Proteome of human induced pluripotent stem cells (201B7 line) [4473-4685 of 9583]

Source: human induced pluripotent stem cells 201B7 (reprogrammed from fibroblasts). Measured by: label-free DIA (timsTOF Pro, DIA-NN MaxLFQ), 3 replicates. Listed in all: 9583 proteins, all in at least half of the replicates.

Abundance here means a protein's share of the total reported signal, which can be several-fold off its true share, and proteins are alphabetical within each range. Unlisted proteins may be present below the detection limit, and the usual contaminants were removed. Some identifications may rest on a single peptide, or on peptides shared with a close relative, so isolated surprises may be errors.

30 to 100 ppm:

| gene | protein id | name |
| --- | --- | --- |
| AAMDC | Q9H7C9 | Mth938 domain-containing protein |
| AGA | P20933 | N(4)-(beta-N-acetylglucosaminyl)-L-asparaginase |
| AGPAT4 | Q9NRZ5 | 1-acyl-sn-glycerol-3-phosphate acyltransferase delta |
| AHCYL1 | O43865 | S-adenosylhomocysteine hydrolase-like protein 1 |
| ALG6 | Q9Y672 | Dolichyl pyrophosphate Man9GlcNAc2 alpha-1,3-glucosyltransferase |
| ANAPC2 | Q9UJX6 | Anaphase-promoting complex subunit 2 |
| ANKHD1 | Q8IWZ3 | Ankyrin repeat and KH domain-containing protein 1 |
| ANXA1 | P04083 | Annexin A1 |
| AP1S2 | P56377 | AP-1 complex subunit sigma-2 |
| AP3S2 | P59780 | AP-3 complex subunit sigma-2 |
| APBB1 | O00213 | Amyloid beta precursor protein binding family B member 1 |
| ARAF | P10398 | Serine/threonine-protein kinase A-Raf |
| ARAP3 | Q8WWN8 | Arf-GAP with Rho-GAP domain, ANK repeat and PH domain-containing protein 3 |
| ARB2A | Q8WUF8 | Cotranscriptional regulator ARB2A |
| ARHGAP21 | Q5T5U3 | Rho GTPase-activating protein 21 |
| ARL14EP | Q8N8R7 | ARL14 effector protein |
| ATP11A | P98196 | Phospholipid-transporting ATPase IH |
| ATPAF1 | Q5TC12 | ATP synthase mitochondrial F1 complex assembly factor 1 |
| B3GAT3 | O94766 | Galactosylgalactosylxylosylprotein 3-beta-glucuronosyltransferase 3 |
| BAIAP2L1 | Q9UHR4 | BAR/IMD domain-containing adapter protein 2-like 1 |
| BICD1 | Q96G01 | Protein bicaudal D homolog 1 |
| BLTP3A | Q6BDS2 | Bridge-like lipid transfer protein family member 3A |
| BRMS1 | Q9HCU9 | Breast cancer metastasis-suppressor 1 |
| CACUL1 | Q86Y37 | CDK2-associated and cullin domain-containing protein 1 |
| CARD11 | Q9BXL7 | Caspase recruitment domain-containing protein 11 |
| CARS2 | Q9HA77 | Probable cysteine--tRNA ligase, mitochondrial |
| CBFB | Q13951 | Core-binding factor subunit beta |
| CENPA | P49450 | Histone H3-like centromeric protein A |
| CHN1 | P15882 | N-chimaerin |
| CINP | Q9BW66 | Cyclin-dependent kinase 2-interacting protein |
| CMC2 | Q9NRP2 | COX assembly mitochondrial protein 2 homolog |
| CNIH4 | Q9P003 | Protein cornichon homolog 4 |
| COG8 | Q96MW5 | Conserved oligomeric Golgi complex subunit 8 |
| CPNE2 | Q96FN4 | Copine-2 |
| CRIP1 | P50238 | Cysteine-rich protein 1 |
| DAXX | Q9UER7 | Death domain-associated protein 6 |
| DDX55 | Q8NHQ9 | ATP-dependent RNA helicase DDX55 |
| DPY19L1 | Q2PZI1 | Protein C-mannosyl-transferase DPY19L1 |
| DST | Q03001 | Dystonin |
| DTL | Q9NZJ0 | Denticleless protein homolog |
| ECSIT | Q9BQ95 | Evolutionarily conserved signaling intermediate in Toll pathway, mitochondrial |
| EIF1AD | Q8N9N8 | Probable RNA-binding protein EIF1AD |
| EIF4ENIF1 | Q9NRA8 | Eukaryotic translation initiation factor 4E transporter |
| ERI1 | Q8IV48 | 3'-5' exoribonuclease 1 |
| FANCM | Q8IYD8 | Fanconi anemia group M protein |
| FKBP15 | Q5T1M5 | FK506-binding protein 15 |
| FSIP2 | Q5CZC0 | Fibrous sheath-interacting protein 2 |
| GATB | O75879 | Glutamyl-tRNA(Gln) amidotransferase subunit B, mitochondrial |
| GBA1 | P04062 | Lysosomal acid glucosylceramidase |
| GK3 | Q14409 | Glycerol kinase 3 |
| GKAP1 | Q5VSY0 | G kinase-anchoring protein 1 |
| GLYR1 | Q49A26 | Cytokine-like nuclear factor N-PAC |
| GNG2 | P59768 | Guanine nucleotide-binding protein G(I)/G(S)/G(O) subunit gamma-2 |
| GNG7 | O60262 | Guanine nucleotide-binding protein G(I)/G(S)/G(O) subunit gamma-7 |
| GOPC | Q9HD26 | Golgi-associated PDZ and coiled-coil motif-containing protein |
| GPR143 | P51810 | G-protein coupled receptor 143 |
| GRPEL2 | Q8TAA5 | GrpE protein homolog 2, mitochondrial |
| HOMER1 | Q86YM7 | Homer protein homolog 1 |
| ISCU | Q9H1K1 | Iron-sulfur cluster assembly enzyme ISCU |
| KIAA1143 | Q96AT1 | Uncharacterized protein KIAA1143 |
| KIF5C | O60282 | Kinesin heavy chain isoform 5C |
| KLHL25 | Q9H0H3 | Kelch-like protein 25 |
| LMCD1 | Q9NZU5 | LIM and cysteine-rich domains protein 1 |
| LMO4 | P61968 | LIM domain transcription factor LMO4 |
| LRRC8A | Q8IWT6 | Volume-regulated anion channel subunit LRRC8A |
| LRRFIP2 | Q9Y608 | Leucine-rich repeat flightless-interacting protein 2 |
| LZTS2 | Q9BRK4 | Leucine zipper putative tumor suppressor 2 |
| MAP4K3 | Q8IVH8 | Mitogen-activated protein kinase kinase kinase kinase 3 |
| MCCC1 | Q96RQ3 | Methylcrotonoyl-CoA carboxylase subunit alpha, mitochondrial |
| MCFD2 | Q8NI22 | Multiple coagulation factor deficiency protein 2 |
| MGAT2 | Q10469 | Alpha-1,6-mannosyl-glycoprotein 2-beta-N-acetylglucosaminyltransferase |
| MICALL1 | Q8N3F8 | MICAL-like protein 1 |
| MIS18BP1 | Q6P0N0 | Mis18-binding protein 1 |
| MLLT10 | P55197 | Protein AF-10 |
| MRM3 | Q9HC36 | rRNA methyltransferase 3, mitochondrial |
| MTF2 | Q9Y483 | Metal-response element-binding transcription factor 2 |
| MTMR12 | Q9C0I1 | Myotubularin-related protein 12 |
| MTX3 | Q5HYI7 | Metaxin-3 |
| N4BP1 | O75113 | NEDD4-binding protein 1 |
| N4BP2 | Q86UW6 | NEDD4-binding protein 2 |
| NCAPH2 | Q6IBW4 | Condensin-2 complex subunit H2 |
| NECTIN2 | Q92692 | Nectin-2 |
| NOA1 | Q8NC60 | Nitric oxide-associated protein 1 |
| NUDT11 | Q96G61 | Diphosphoinositol polyphosphate phosphohydrolase 3-beta |
| OGT | O15294 | UDP-N-acetylglucosamine--peptide N-acetylglucosaminyltransferase 110 kDa subunit |
| OPLAH | O14841 | 5-oxoprolinase |
| PACS1 | Q6VY07 | Phosphofurin acidic cluster sorting protein 1 |
| PARVA | Q9NVD7 | Alpha-parvin |
| PDF | Q9HBH1 | Peptide deformylase, mitochondrial |
| PIP5K1A | Q99755 | Phosphatidylinositol 4-phosphate 5-kinase type-1 alpha |
| PMF1 | Q6P1K2 | Polyamine-modulated factor 1 |
| PMS2 | P54278 | Mismatch repair endonuclease PMS2 |
| POGLUT3 | Q7Z4H8 | Protein O-glucosyltransferase 3 |
| POLG | P54098 | DNA polymerase subunit gamma-1 |
| PPM1H | Q9ULR3 | Protein phosphatase 1H |
| PPOX | P50336 | Protoporphyrinogen oxidase |
| PPP1R2 | P41236 | Protein phosphatase inhibitor 2 |
| PRKCA | P17252 | Protein kinase C alpha type |
| PRR12 | Q9ULL5 | Proline-rich protein 12 |
| PRXL2B | Q8TBF2 | Prostamide/prostaglandin F synthase |
| PTPN9 | P43378 | Tyrosine-protein phosphatase non-receptor type 9 |
| PTPRA | P18433 | Receptor-type tyrosine-protein phosphatase alpha |
| PTPRS | Q13332 | Receptor-type tyrosine-protein phosphatase S |
| RAB6B | Q9NRW1 | Ras-related protein Rab-6B |
| RABGAP1 | Q9Y3P9 | Rab GTPase-activating protein 1 |
| RIGI | O95786 | Antiviral innate immune response receptor RIG-I |
| RIOK1 | Q9BRS2 | Serine/threonine-protein kinase RIO1 |
| RNF220 | Q5VTB9 | E3 ubiquitin-protein ligase RNF220 |
| RREB1 | Q92766 | Ras-responsive element-binding protein 1 |
| RRP36 | Q96EU6 | Ribosomal RNA processing protein 36 homolog |
| RRP8 | O43159 | Ribosomal RNA-processing protein 8 |
| SGSH | P51688 | N-sulphoglucosamine sulphohydrolase |
| SHFL | Q9NUL5 | Shiftless antiviral inhibitor of ribosomal frameshifting protein |
| SLC12A2 | P55011 | Solute carrier family 12 member 2 |
| SLC27A3 | Q5K4L6 | Long-chain fatty acid transport protein 3 |
| SLC30A1 | Q9Y6M5 | Proton-coupled zinc antiporter SLC30A1 |
| SLC7A8 | Q9UHI5 | Large neutral amino acids transporter small subunit 2 |
| SMC5 | Q8IY18 | Structural maintenance of chromosomes protein 5 |
| SMG5 | Q9UPR3 | Nonsense-mediated mRNA decay factor SMG5 |
| SNF8 | Q96H20 | Vacuolar-sorting protein SNF8 |
| STARD7 | Q9NQZ5 | StAR-related lipid transfer protein 7, mitochondrial |
| STX17 | P56962 | Syntaxin-17 |
| STYX | Q8WUJ0 | Serine/threonine/tyrosine-interacting protein |
| SUN2 | Q9UH99 | SUN domain-containing protein 2 |
| SYNE1 | Q8NF91 | Nesprin-1 |
| SYT6 | Q5T7P8 | Synaptotagmin-6 |
| TADA1 | Q96BN2 | Transcriptional adapter 1 |
| TAOK1 | Q7L7X3 | Serine/threonine-protein kinase TAO1 |
| TDRKH | Q9Y2W6 | Tudor and KH domain-containing protein |
| TGIF1 | Q15583 | Homeobox protein TGIF1 |
| TM7SF2 | O76062 | Delta(14)-sterol reductase TM7SF2 |
| TMEM237 | Q96Q45 | Transmembrane protein 237 |
| TOP3A | Q13472 | DNA topoisomerase 3-alpha |
| TRAPPC13 | A5PLN9 | Trafficking protein particle complex subunit 13 |
| TRIM56 | Q9BRZ2 | E3 ubiquitin-protein ligase TRIM56 |
| TRIO | O75962 | Triple functional domain protein |
| TSEN2 | Q8NCE0 | tRNA-splicing endonuclease subunit Sen2 |
| TTC38 | Q5R3I4 | Tetratricopeptide repeat protein 38 |
| UBE2F | Q969M7 | NEDD8-conjugating enzyme UBE2F |
| UQCC1 | Q9NVA1 | Ubiquinol-cytochrome c reductase complex assembly factor 1 |
| VIL1 | P09327 | Villin-1 |
| VPS13A | Q96RL7 | Intermembrane lipid transfer protein VPS13A |
| VPS13B | Q7Z7G8 | Intermembrane lipid transfer protein VPS13B |
| WDR13 | Q9H1Z4 | WD repeat-containing protein 13 |
| WDR24 | Q96S15 | GATOR2 complex protein WDR24 |
| YTHDF1 | Q9BYJ9 | YTH domain-containing family protein 1 |
| ZC2HC1A | Q96GY0 | Zinc finger C2HC domain-containing protein 1A |
| ZC3H7A | Q8IWR0 | Zinc finger CCCH domain-containing protein 7A |
| ZC4H2 | Q9NQZ6 | Zinc finger C4H2 domain-containing protein |
| ZER1 | Q7Z7L7 | Protein zer-1 homolog |
| ZNF268 | Q14587 | Zinc finger protein 268 |
| ZNF451 | Q9Y4E5 | E3 SUMO-protein ligase ZNF451 |
| ZNF586 | Q9NXT0 | Zinc finger protein 586 |
| ZNF598 | Q86UK7 | E3 ubiquitin-protein ligase ZNF598 |
| ZNF649 | Q9BS31 | Zinc finger protein 649 |
| ZWINT | O95229 | Outer kinetochore KNL1 complex subunit ZWINT |

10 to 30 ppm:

| gene name | protein id | name |
| --- | --- | --- |
| ATP5MJ | P56378 | ATP synthase F(0) complex subunit j, mitochondrial |
| AUTS2 | Q8WXX7 | Autism susceptibility gene 2 protein |
| BCCIP | Q9P287 | BRCA2 and CDKN1A-interacting protein |
| BRI3BP | Q8WY22 | BRI3-binding protein |
| C5orf22 | Q49AR2 | UPF0489 protein C5orf22 |
| CAAP1 | Q9H8G2 | Caspase activity and apoptosis inhibitor 1 |
| CEP131 | Q9UPN4 | Centrosomal protein of 131 kDa |
| CHCHD4 | Q8N4Q1 | Mitochondrial intermembrane space import and assembly protein 40 |
| CLCN7 | P51798 | H(+)/Cl(-) exchange transporter 7 |
| CNNM2 | Q9H8M5 | Metal transporter CNNM2 |
| CWC25 | Q9NXE8 | Pre-mRNA-splicing factor CWC25 homolog |
| DAPK1 | P53355 | Death-associated protein kinase 1 |
| DCTN5 | Q9BTE1 | Dynactin subunit 5 |
| DHRS13 | Q6UX07 | Dehydrogenase/reductase SDR family member 13 |
| DNAAF10 | Q96MX6 | Dynein axonemal assembly factor 10 |
| DYRK1A | Q13627 | Dual specificity tyrosine-phosphorylation-regulated kinase 1A |
| EIPR1 | Q53HC9 | EARP and GARP complex-interacting protein 1 |
| ERC2 | O15083 | ERC protein 2 |
| FIGNL1 | Q6PIW4 | Fidgetin-like protein 1 |
| FOXK2 | Q01167 | Forkhead box protein K2 |
| GPCPD1 | Q9NPB8 | Glycerophosphocholine phosphodiesterase GPCPD1 |
| GYG1 | P46976 | Glycogenin-1 |
| INTS4 | Q96HW7 | Integrator complex subunit 4 |
| KIF5A | Q12840 | Kinesin heavy chain isoform 5A |
| LIMK2 | P53671 | LIM domain kinase 2 |
| LRIG2 | O94898 | Leucine-rich repeats and immunoglobulin-like domains protein 2 |
| MED28 | Q9H204 | Mediator of RNA polymerase II transcription subunit 28 |
| MIEF2 | Q96C03 | Mitochondrial dynamics protein MID49 |
| NBDY | A0A0U1RRE5 | Negative regulator of P-body association |
| NCAPD3 | P42695 | Condensin-2 complex subunit D3 |
| NFKB2 | Q00653 | Nuclear factor NF-kappa-B p100 subunit |
| NOTCH2 | Q04721 | Neurogenic locus notch homolog protein 2 |
| OLFM2 | O95897 | Noelin-2 |
| PARL | Q9H300 | Presenilin-associated rhomboid-like protein, mitochondrial |
| PPIE | Q9UNP9 | Peptidyl-prolyl cis-trans isomerase E |
| PPP6R1 | Q9UPN7 | Serine/threonine-protein phosphatase 6 regulatory subunit 1 |
| PREB | Q9HCU5 | Guanine nucleotide-exchange factor SEC12 |
| RCN3 | Q96D15 | Reticulocalbin-3 |
| RGPD4 | Q7Z3J3 | RanBP2-like and GRIP domain-containing protein 4 |
| RNF34 | Q969K3 | E3 ubiquitin-protein ligase RNF34 |
| RPP25L | Q8N5L8 | Ribonuclease P protein subunit p25-like protein |
| SERINC1 | Q9NRX5 | Serine incorporator 1 |
| SLC11A2 | P49281 | Natural resistance-associated macrophage protein 2 |
| SLC30A7 | Q8NEW0 | Zinc transporter 7 |
| SLC38A1 | Q9H2H9 | Sodium-coupled neutral amino acid symporter 1 |
| SPTBN2 | O15020 | Spectrin beta chain, non-erythrocytic 2 |
| STX12 | Q86Y82 | Syntaxin-12 |
| TASOR | Q9UK61 | Protein TASOR |
| TECPR2 | O15040 | Tectonin beta-propeller repeat-containing protein 2 |
| TET3 | O43151 | Methylcytosine dioxygenase TET3 |
| TSR2 | Q969E8 | Pre-rRNA-processing protein TSR2 homolog |
| USP44 | Q9H0E7 | Ubiquitin carboxyl-terminal hydrolase 44 |
| VEZF1 | Q14119 | Vascular endothelial zinc finger 1 |
| VPS50 | Q96JG6 | Syndetin |
| ZFAND5 | O76080 | AN1-type zinc finger protein 5 |
| ZNF185 | O15231 | Zinc finger protein 185 |
| ZNF770 | Q6IQ21 | Zinc finger protein 770 |